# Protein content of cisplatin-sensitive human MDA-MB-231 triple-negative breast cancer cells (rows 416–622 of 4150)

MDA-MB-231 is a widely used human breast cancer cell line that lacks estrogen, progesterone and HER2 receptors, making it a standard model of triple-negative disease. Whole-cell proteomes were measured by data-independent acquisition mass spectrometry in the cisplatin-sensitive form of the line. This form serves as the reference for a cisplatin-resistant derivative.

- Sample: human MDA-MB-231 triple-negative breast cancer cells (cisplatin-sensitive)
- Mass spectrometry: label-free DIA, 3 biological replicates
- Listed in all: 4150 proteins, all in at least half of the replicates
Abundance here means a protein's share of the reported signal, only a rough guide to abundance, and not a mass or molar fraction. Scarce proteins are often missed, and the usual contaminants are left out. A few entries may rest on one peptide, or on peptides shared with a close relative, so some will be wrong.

| Rank | Gene | Protein id | Protein | Share (ppm) |
| --- | --- | --- | --- | --- |
| 416 | ATP5F1C | P36542 | ATP synthase F(1) complex subunit gamma, mitochondrial | 400 |
| 417 | SMURF1 | Q9HCE7 | E3 ubiquitin-protein ligase SMURF1 | 400 |
| 418 | USP5 | P45974 | Ubiquitin carboxyl-terminal hydrolase 5 | 390 |
| 419 | HDGF | P51858 | Hepatoma-derived growth factor | 390 |
| 420 | TLN1 | Q9Y490 | Talin-1 | 390 |
| 421 | EIF2S2 | P20042 | Eukaryotic translation initiation factor 2 subunit 2 | 390 |
| 422 | PREP | P48147 | Prolyl endopeptidase | 390 |
| 423 | DPYSL2 | Q16555 | Dihydropyrimidinase-related protein 2 | 390 |
| 424 | GLO1 | Q04760 | Lactoylglutathione lyase | 390 |
| 425 | PSMB6 | P28072 | Proteasome subunit beta type-6 | 390 |
| 426 | SNX3 | O60493 | Sorting nexin-3 | 390 |
| 427 | SNRNP70 | P08621 | U1 small nuclear ribonucleoprotein 70 kDa | 390 |
| 428 | PSMC6 | P62333 | 26S proteasome regulatory subunit 10B | 390 |
| 429 | CAND1 | Q86VP6 | Cullin-associated NEDD8-dissociated protein 1 | 380 |
| 430 | FLNB | O75369 | Filamin-B | 380 |
| 431 | ARPC4 | P59998 | Actin-related protein 2/3 complex subunit 4 | 380 |
| 432 | VAMP3 | Q15836 | Vesicle-associated membrane protein 3 | 380 |
| 433 | SRM | P19623 | Spermidine synthase | 380 |
| 434 | BZW1 | Q7L1Q6 | eIF5-mimic protein 2 | 380 |
| 435 | USP14 | P54578 | Ubiquitin carboxyl-terminal hydrolase 14 | 380 |
| 436 | UBQLN4 | Q9NRR5 | Ubiquilin-4 | 380 |
| 437 | SEPTIN2 | Q15019 | Septin-2 | 380 |
| 438 | NAP1L1 | P55209 | Nucleosome assembly protein 1-like 1 | 380 |
| 439 | PTMS | P20962 | Parathymosin | 380 |
| 440 | MYH11 | P35749 | Myosin-11 | 380 |
| 441 | SDHA | P31040 | Succinate dehydrogenase [ubiquinone] flavoprotein subunit, mitochondrial | 370 |
| 442 | DYNC1H1 | Q14204 | Cytoplasmic dynein 1 heavy chain 1 | 370 |
| 443 | PAK1 | Q13153 | Serine/threonine-protein kinase PAK 1 | 370 |
| 444 | RAD23B | P54727 | UV excision repair protein RAD23 homolog B | 370 |
| 445 | OTUB1 | Q96FW1 | Ubiquitin thioesterase OTUB1 | 370 |
| 446 | DDX6 | P26196 | Probable ATP-dependent RNA helicase DDX6 | 370 |
| 447 | CLIC4 | Q9Y696 | Chloride intracellular channel protein 4 | 370 |
| 448 | RUVBL2 | Q9Y230 | RuvB-like 2 | 370 |
| 449 | NUTF2 | P61970 | Nuclear transport factor 2 | 370 |
| 450 | TUBB2A | Q13885 | Tubulin beta-2A chain | 370 |
| 451 | SQSTM1 | Q13501 | Sequestosome-1 | 370 |
| 452 | ACTR3 | P61158 | Actin-related protein 3 | 370 |
| 453 | NPC2 | P61916 | NPC intracellular cholesterol transporter 2 | 370 |
| 454 | PPIC | P45877 | Peptidyl-prolyl cis-trans isomerase C | 360 |
| 455 | EIF1AX | P47813 | Eukaryotic translation initiation factor 1A, X-chromosomal | 360 |
| 456 | SLC38A2 | Q96QD8 | Sodium-coupled neutral amino acid symporter 2 | 360 |
| 457 | CNN3 | Q15417 | Calponin-3 | 360 |
| 458 | ILF2 | Q12905 | Interleukin enhancer-binding factor 2 | 360 |
| 459 | FABP5 | Q01469 | Fatty acid-binding protein 5 | 360 |
| 460 | TPT1 | P13693 | Translationally-controlled tumor protein | 360 |
| 461 | HSPH1 | Q92598 | Heat shock protein 105 kDa | 360 |
| 462 | AK2 | P54819 | Adenylate kinase 2, mitochondrial | 360 |
| 463 | OLA1 | Q9NTK5 | Obg-like ATPase 1 | 360 |
| 464 | ERP29 | P30040 | Endoplasmic reticulum resident protein 29 | 360 |
| 465 | FEN1 | P39748 | Flap endonuclease 1 | 350 |
| 466 | U2AF2 | P26368 | Splicing factor U2AF 65 kDa subunit | 350 |
| 467 | KHDRBS1 | Q07666 | KH domain-containing, RNA-binding, signal transduction-associated protein 1 | 350 |
| 468 | CYCS | P99999 | Cytochrome c | 350 |
| 469 | EIF3E | P60228 | Eukaryotic translation initiation factor 3 subunit E | 350 |
| 470 | OGDH | Q02218 | 2-oxoglutarate dehydrogenase complex component E1 | 350 |
| 471 | SEPTIN11 | Q9NVA2 | Septin-11 | 350 |
| 472 | ATP5F1D | P30049 | ATP synthase F(1) complex subunit delta, mitochondrial | 350 |
| 473 | PLOD3 | O60568 | Multifunctional procollagen lysine hydroxylase and glycosyltransferase LH3 | 350 |
| 474 | VCL | P18206 | Vinculin | 340 |
| 475 | NEDD4 | P46934 | E3 ubiquitin-protein ligase NEDD4 | 340 |
| 476 | TCEA1 | P23193 | Transcription elongation factor A protein 1 | 340 |
| 477 | VDAC3 | Q9Y277 | Non-selective voltage-gated ion channel VDAC3 | 340 |
| 478 | EIF3C | Q99613 | Eukaryotic translation initiation factor 3 subunit C | 340 |
| 479 | MANF | P55145 | Mesencephalic astrocyte-derived neurotrophic factor | 340 |
| 480 | EIF3B | P55884 | Eukaryotic translation initiation factor 3 subunit B | 340 |
| 481 | COPB1 | P53618 | Coatomer subunit beta | 340 |
| 482 | PPWD1 | Q96BP3 | Peptidylprolyl isomerase domain and WD repeat-containing protein 1 | 340 |
| 483 | HDAC1 | Q13547 | Histone deacetylase 1 | 340 |
| 484 | MCM2 | P49736 | DNA replication licensing factor MCM2 | 340 |
| 485 | MTHFD1 | P11586 | C-1-tetrahydrofolate synthase, cytoplasmic | 340 |
| 486 | RPL21 | P46778 | Large ribosomal subunit protein eL21 | 340 |
| 487 | EIF1B/EIF1 | O60739 | Eukaryotic translation initiation factor 1b | 340 |
| 488 | ATP6V0D1 | P61421 | V-type proton ATPase subunit d 1 | 330 |
| 489 | DDB1 | Q16531 | DNA damage-binding protein 1 | 330 |
| 490 | EZR | P15311 | Ezrin | 330 |
| 491 | HADHA | P40939 | Trifunctional enzyme subunit alpha, mitochondrial | 330 |
| 492 | VPS35 | Q96QK1 | Vacuolar protein sorting-associated protein 35 | 330 |
| 493 | EIF3I | Q13347 | Eukaryotic translation initiation factor 3 subunit I | 330 |
| 494 | HNRNPDL | O14979 | Heterogeneous nuclear ribonucleoprotein D-like | 330 |
| 495 | PDHA1 | P08559 | Pyruvate dehydrogenase E1 component subunit alpha, somatic form, mitochondrial | 330 |
| 496 | GSTA4 | O15217 | Glutathione S-transferase A4 | 330 |
| 497 | DARS1 | P14868 | Aspartate--tRNA ligase, cytoplasmic | 330 |
| 498 | IDH2 | P48735 | Isocitrate dehydrogenase [NADP], mitochondrial | 330 |
| 499 | MCM4 | P33991 | DNA replication licensing factor MCM4 | 330 |
| 500 | ARCN1 | P48444 | Coatomer subunit delta | 330 |
| 501 | TMED9 | Q9BVK6 | Transmembrane emp24 domain-containing protein 9 | 330 |
| 502 | IPO5 | O00410 | Importin-5 | 330 |
| 503 | ARF5 | P84085 | ADP-ribosylation factor 5 | 330 |
| 504 | SNRPB | P14678 | Small nuclear ribonucleoprotein-associated proteins B and B' | 330 |
| 505 | RBBP7 | Q16576 | Histone-binding protein RBBP7 | 330 |
| 506 | SNX2 | O60749 | Sorting nexin-2 | 320 |
| 507 | LSM8 | O95777 | U6 snRNA-associated Sm-like protein LSm8 | 320 |
| 508 | TUBB6 | Q9BUF5 | Tubulin beta-6 chain | 320 |
| 509 | CARS1 | P49589 | Cysteine--tRNA ligase, cytoplasmic | 320 |
| 510 | TARDBP | Q13148 | TAR DNA-binding protein 43 | 320 |
| 511 | DNAJA2 | O60884 | DnaJ homolog subfamily A member 2 | 320 |
| 512 | PSMB5 | P28074 | Proteasome subunit beta type-5 | 320 |
| 513 | TOP2A | P11388 | DNA topoisomerase 2-alpha | 320 |
| 514 | SSR1 | P43307 | Translocon-associated protein subunit alpha | 320 |
| 515 | EIF4G2 | P78344 | Eukaryotic translation initiation factor 4 gamma 2 | 320 |
| 516 | RTN3 | O95197 | Reticulon-3 | 320 |
| 517 | MCM3 | P25205 | DNA replication licensing factor MCM3 | 320 |
| 518 | SNRPA1 | P09661 | U2 small nuclear ribonucleoprotein A' | 320 |
| 519 | VPS26A | O75436 | Vacuolar protein sorting-associated protein 26A | 320 |
| 520 | PAFAH1B1 | P43034 | Platelet-activating factor acetylhydrolase IB subunit beta | 320 |
| 521 | MAP1LC3B2/MAP1LC3B | A6NCE7 | Microtubule-associated protein 1 light chain 3 beta 2 | 320 |
| 522 | ARPC1B | O15143 | Actin-related protein 2/3 complex subunit 1B | 320 |
| 523 | PRPS1 | P60891 | Ribose-phosphate pyrophosphokinase 1 | 310 |
| 524 | SF3B3 | Q15393 | Splicing factor 3B subunit 3 | 310 |
| 525 | CASP3 | P42574 | Caspase-3 | 310 |
| 526 | CTSZ | Q9UBR2 | Cathepsin Z | 310 |
| 527 | CDV3 | Q9UKY7 | Protein CDV3 homolog | 310 |
| 528 | MMP14 | P50281 | Matrix metalloproteinase-14 | 310 |
| 529 | CAD | P27708 | Multifunctional protein CAD | 310 |
| 530 | CSE1L | P55060 | Exportin-2 | 310 |
| 531 | UFM1 | P61960 | Ubiquitin-fold modifier 1 | 310 |
| 532 | DNM2 | P50570 | Dynamin-2 | 310 |
| 533 | TFRC | P02786 | Transferrin receptor protein 1 | 310 |
| 534 | PSMC4 | P43686 | 26S proteasome regulatory subunit 6B | 300 |
| 535 | TXNDC12 | O95881 | Thioredoxin domain-containing protein 12 | 300 |
| 536 | GPD1L | Q8N335 | Glycerol-3-phosphate dehydrogenase 1-like protein | 300 |
| 537 | ARHGDIA | P52565 | Rho GDP-dissociation inhibitor 1 | 300 |
| 538 | SEC61A1 | P61619 | Protein transport protein Sec61 subunit alpha isoform 1 | 300 |
| 539 | PSMD11 | O00231 | 26S proteasome non-ATPase regulatory subunit 11 | 300 |
| 540 | CRIP2 | P52943 | Cysteine-rich protein 2 | 300 |
| 541 | RBM14 | Q96PK6 | RNA-binding protein 14 | 300 |
| 542 | MAD2L1 | Q13257 | Mitotic spindle assembly checkpoint protein MAD2A | 300 |
| 543 | TMED10 | P49755 | Transmembrane emp24 domain-containing protein 10 | 300 |
| 544 | PSMD2 | Q13200 | 26S proteasome non-ATPase regulatory subunit 2 | 300 |
| 545 | PSMD6 | Q15008 | 26S proteasome non-ATPase regulatory subunit 6 | 300 |
| 546 | UBE2L3 | P68036 | Ubiquitin-conjugating enzyme E2 L3 | 300 |
| 547 | HNRNPA0 | Q13151 | Heterogeneous nuclear ribonucleoprotein A0 | 300 |
| 548 | GPI | P06744 | Glucose-6-phosphate isomerase | 300 |
| 549 | LSM3 | P62310 | U6 snRNA-associated Sm-like protein LSm3 | 300 |
| 550 | UQCRFS1 | P47985 | Cytochrome b-c1 complex subunit Rieske, mitochondrial | 300 |
| 551 | CBX1 | P83916 | Chromobox protein homolog 1 | 300 |
| 552 | SARNP | P82979 | SAP domain-containing ribonucleoprotein | 300 |
| 553 | PSMA2 | P25787 | Proteasome subunit alpha type-2 | 290 |
| 554 | SAR1A | Q9NR31 | Small COPII coat GTPase SAR1A | 290 |
| 555 | ADH5 | P11766 | Alcohol dehydrogenase class-3 | 290 |
| 556 | RPL32 | P62910 | Large ribosomal subunit protein eL32 | 290 |
| 557 | CAPN2 | P17655 | Calpain-2 catalytic subunit | 290 |
| 558 | TIMM8A | O60220 | Mitochondrial import inner membrane translocase subunit Tim8 A | 290 |
| 559 | PSMB4 | P28070 | Proteasome subunit beta type-4 | 290 |
| 560 | ETF1 | P62495 | Eukaryotic peptide chain release factor subunit 1 | 290 |
| 561 | TXN | P10599 | Thioredoxin | 290 |
| 562 | ATP1A3 | P13637 | Sodium/potassium-transporting ATPase subunit alpha-3 | 290 |
| 563 | EIF3F | O00303 | Eukaryotic translation initiation factor 3 subunit F | 290 |
| 564 | PSMC2 | P35998 | 26S proteasome regulatory subunit 7 | 290 |
| 565 | HK1 | P19367 | Hexokinase-1 | 290 |
| 566 | FKBP1A | P62942 | Peptidyl-prolyl cis-trans isomerase FKBP1A | 290 |
| 567 | IDE | P14735 | Insulin-degrading enzyme | 290 |
| 568 | MCM5 | P33992 | DNA replication licensing factor MCM5 | 290 |
| 569 | COPA | P53621 | Coatomer subunit alpha | 290 |
| 570 | CMPK1 | P30085 | UMP-CMP kinase | 290 |
| 571 | GRPEL1 | Q9HAV7 | GrpE protein homolog 1, mitochondrial | 280 |
| 572 | ABCE1 | P61221 | ATP-binding cassette sub-family E member 1 | 280 |
| 573 | RARS1 | P54136 | Arginine--tRNA ligase, cytoplasmic | 280 |
| 574 | ARPC3 | O15145 | Actin-related protein 2/3 complex subunit 3 | 280 |
| 575 | NSFL1C | Q9UNZ2 | NSFL1 cofactor p47 | 280 |
| 576 | JPT2 | Q9H910 | Jupiter microtubule associated homolog 2 | 280 |
| 577 | ALDH18A1 | P54886 | Delta-1-pyrroline-5-carboxylate synthase | 280 |
| 578 | ANXA4 | P09525 | Annexin A4 | 280 |
| 579 | EIF3D | O15371 | Eukaryotic translation initiation factor 3 subunit D | 280 |
| 580 | CSDE1 | O75534 | Cold shock domain-containing protein E1 | 280 |
| 581 | PSMD7 | P51665 | 26S proteasome non-ATPase regulatory subunit 7 | 280 |
| 582 | ATP6V1A | P38606 | V-type proton ATPase catalytic subunit A | 280 |
| 583 | SEC31A | O94979 | Protein transport protein Sec31A | 280 |
| 584 | OSTC | Q9NRP0 | Oligosaccharyltransferase complex subunit OSTC | 280 |
| 585 | RAB14 | P61106 | Ras-related protein Rab-14 | 270 |
| 586 | AGPAT3 | Q9NRZ7 | 1-acyl-sn-glycerol-3-phosphate acyltransferase gamma | 270 |
| 587 | PABPC4 | Q13310 | Polyadenylate-binding protein 4 | 270 |
| 588 | HP1BP3 | Q5SSJ5 | Heterochromatin protein 1-binding protein 3 | 270 |
| 589 | AP2A2 | O94973 | AP-2 complex subunit alpha-2 | 270 |
| 590 | PSMD5 | Q16401 | 26S proteasome non-ATPase regulatory subunit 5 | 270 |
| 591 | GET3 | O43681 | ATPase GET3 | 270 |
| 592 | EIF3G | O75821 | Eukaryotic translation initiation factor 3 subunit G | 270 |
| 593 | APEX1 | P27695 | DNA repair nuclease/redox regulator APEX1 | 270 |
| 594 | ATP6V1B2 | P21281 | V-type proton ATPase subunit B, brain isoform | 270 |
| 595 | NOP56 | O00567 | Nucleolar protein 56 | 270 |
| 596 | PLS3 | P13797 | Plastin-3 | 270 |
| 597 | ETHE1 | O95571 | Persulfide dioxygenase ETHE1, mitochondrial | 270 |
| 598 | NASP | P49321 | Nuclear autoantigenic sperm protein | 270 |
| 599 | ETFB | P38117 | Electron transfer flavoprotein subunit beta | 270 |
| 600 | SAP18 | O00422 | Histone deacetylase complex subunit SAP18 | 270 |
| 601 | RALY | Q9UKM9 | RNA-binding protein Raly | 270 |
| 602 | CRABP2 | P29373 | Cellular retinoic acid-binding protein 2 | 260 |
| 603 | NDUFS3 | O75489 | NADH dehydrogenase [ubiquinone] iron-sulfur protein 3, mitochondrial | 260 |
| 604 | ACAT2 | Q9BWD1 | Acetyl-CoA acetyltransferase, cytosolic | 260 |
| 605 | TPM4 | P67936 | Tropomyosin alpha-4 chain | 260 |
| 606 | CTPS1 | P17812 | CTP synthase 1 | 260 |
| 607 | PPP2CB | P62714 | Serine/threonine-protein phosphatase 2A catalytic subunit beta isoform | 260 |
| 608 | ARPC5L | Q9BPX5 | Actin-related protein 2/3 complex subunit 5-like protein | 260 |
| 609 | PLIN4 | Q96Q06 | Perilipin-4 | 260 |
| 610 | FUBP1 | Q96AE4 | Far upstream element-binding protein 1 | 260 |
| 611 | EIF3J | O75822 | Eukaryotic translation initiation factor 3 subunit J | 260 |
| 612 | TMEM33 | P57088 | Transmembrane protein 33 | 260 |
| 613 | RBM39 | Q14498 | RNA-binding protein 39 | 260 |
| 614 | STEAP3 | Q658P3 | Metalloreductase STEAP3 | 260 |
| 615 | SUPT16H | Q9Y5B9 | FACT complex subunit SPT16 | 260 |
| 616 | ARF3/ARF1 | P61204 | ADP-ribosylation factor 3 | 260 |
| 617 | PCK2 | Q16822 | Phosphoenolpyruvate carboxykinase [GTP], mitochondrial | 260 |
| 618 | BAG3 | O95817 | BAG family molecular chaperone regulator 3 | 260 |
| 619 | TALDO1 | P37837 | Transaldolase | 260 |
| 620 | NOP58 | Q9Y2X3 | Nucleolar protein 58 | 260 |
| 621 | ABCF2 | Q9UG63 | ATP-binding cassette sub-family F member 2 | 260 |
| 622 | MCM7 | P33993 | DNA replication licensing factor MCM7 | 260 |